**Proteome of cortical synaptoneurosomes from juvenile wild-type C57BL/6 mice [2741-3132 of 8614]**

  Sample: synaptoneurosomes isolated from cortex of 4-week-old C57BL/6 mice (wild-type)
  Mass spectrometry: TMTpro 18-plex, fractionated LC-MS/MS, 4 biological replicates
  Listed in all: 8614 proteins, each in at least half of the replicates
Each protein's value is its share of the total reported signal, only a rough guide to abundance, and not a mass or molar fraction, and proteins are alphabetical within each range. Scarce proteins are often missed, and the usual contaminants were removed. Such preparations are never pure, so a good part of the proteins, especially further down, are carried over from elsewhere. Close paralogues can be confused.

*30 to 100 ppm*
5031439G07Rik; Aatk; Abca1; Abcg2; Ache; Acot13; Acox3; Acy1; Acyp1; Acyp2; Adar; Adck1; Adrm1; Agap1; Agpat5; Ahi1; Akr1e2; Akt2; Alyref; Amigo1; Amt; Ap3b1; Aplp1; Arc; Arfgap2; Arfgap3; Arhgap33.
Arhgef1; Arhgef17; Arih1; Armc10; Arsb; Asic1; Aspscr1; Atrn; Babam2; Bltp3a; Brox; C2cd4c; C3; Cbs; Ccdc92; Cdh7; Cdipt; Cdk14; Cdk16; Cert1; Chkb; Chm; Chmp7; Clcn3; Clec16a; Clec2l; Clip3.
Cmip; Col6a3; Coq4; Coq6; Cox6a1; Cpne3; Crbn; Cryl1; Ctps1; Cyth1; Dcakd; Ddc; Ddx23; Ddx42; Dennd5b; Dgkd; Dhodh; Dhrs4; Dhrs7b; Dhx36; Dhx57; Diras1; Dkc1; Dnajb11; Dnajb5; Dnajb6; Dnajc16.
Dnajc7; Dock11; Dpm1; Dpp8; Dyrk1a; Ears2; Eefsec; Eif2b1; Eif3h; Eif3i; Eif3j1/Eif3j2; Eipr1; Elfn1; Eloc; Elp4; Eml4; Eml6; Epha5; Ephb6; Erbb4; Ero1a; F3; Fahd1; Fam114a2; Fam136a; Fam177a1; Fam98b.
Fat1; Fbxo2; Fcsk; Fhip1b; Fhip2a; Fhl1; Fkbp1a; Fkbp2; Fkbp5; Fn1; Focad; Frmpd4; Frrs1l; Fubp1; Fxyd6; Gab1; Gabarapl2; Gabrd; Galk1; Garem1; Gbe1; Gcdh; Gclm; Gcsh; Gfm2; Gfod1; Gfra2.
Gipc1; Gm49510; Gmfb; Gmpr2; Gng4; Golga4; GOLGA7B; Gpc5; Gpr162; Gpt2; Gria4; Grk6; Grm4; Grpel1; Gys1; H1-1; H2ax; Hace1; Hap1; Hdgfl3; Hdhd5; Hint1; Hmgb1; Hnrnpab; Hnrnpul1; Hsd11b1; Hsd17b11.
Iglon5; Il1rap; Impact; Ipcef1; Isca2; Isoc1; Itga1; Itm2c; Jmy; Kazn; Kcna6; Kcnab1; Kcnip2; Kcnt1; Kif3c; Kyat3; Lrfn1; Lrfn2; Lrfn4; Lsm4; Ltn1; Lztfl1; Maip1; Manf; Map2k7; Mars2; Matn4.
Mb21d2; Mdga1; Mios; Mipep; Mlip; Mmaa; Mob4; Mpst; Mrpl10; Mrpl12; Mrps15; Mrps23; Mrps35; Msi2; Mtap; Mtcl1; Mtfp1; Mtmr3; Mtnd5; Myl4; Myo16; Napepld; Nbdy; Ncs1; Ndufaf7; Necab1; Nexn.
Niban2; Nova2; Npl; Nrp2; Nsdhl; Nt5c2; Ntng1; Nup85; Osbpl9; Pabpc4; Pacs2; Paip1; Pak3; Papss1; Parp1; Parva; Pcdhgc3; Pcsk1n; Pcsk2; Pdcd10; Pdk1; Pdlim5; Pex19; Pfdn5; Pgs1; Phaf1; Phip.
Phkg1; Plcxd3; Pld2; Pld3; Poldip2; Pon2; Ppat; Ppp1r12c; Ppp1r13b; Ppp1r16b; Ppp1r1b; Ppp1r2; Ppp2ca; Ppp2r2c; Preb; Prickle1; Prkaa1; Prp4k; Prpf3; Prpf6; Prpsap1; Psma2; Psmd4; Psmd7; Ptpn1; Ptpre; Puf60.
Pum1; Pzp; R3hdm2; Rab21; Rab22a; Rab27b; Rab8a; Rab8b; Rabgap1l; Rae1; Ranbp6; Ranbp9; Rbbp4; Rbbp9; Rbm15; Rbm25; Rbm39; Rbsn; Rcn1; Reln; Rhot2; Ric8a; Rmnd1; Rnf14; Rpap3; Rpl11; Rpl12.
Rpl18a; Rpl23; Rpl23a; Rpl26; Rpl36a; Rpl38; Rpl7; Rplp0; Rps16; Rps17; Rps6; Rps8; Rras; Rsf1; Rsu1; RTRAF; S100a13; Safb2; Sbds; Scn8a; Sdc4; Sdr39u1; Sec13; Sec16a; Shtn1; Slc7a8; Slitrk1.
Snx14; Sord; Spcs2; Spryd4; Srpra; Srsf10; Ssh2; Stat1; Stxbp6; Supt6h; Syt5; Tacc2; Taco1; Tamm41; Tapt1; Tbc1d5; Them6; Thoc2; Tiam2; Timm13; Tkfc; Tm9sf2; Tmcc1; Tmed2; Tmem126a; Tmem63b; Tmx1.
Tns1; Tph2; Trappc3; Trappc4; Trappc5; Trhde; Tspan7; Ttc19; Ttpal; Tub; Tubgcp2; Tyro3; U2af2; Uba3; Ubap2l; Ubash3b; Ube2l3; Ube2z; Ubp1; Ubxn4; Ufd1; Ufsp2; Unc5a; Unc5c; Upf2; Upf3b; Uqcc1.
Usp19; Vamp1; Vamp7; Vezt; Vps16; Vps36; Vti1a; Wars2; Wbp11; Xkr4; Xpot; Ythdc2; Zer1; Zyx.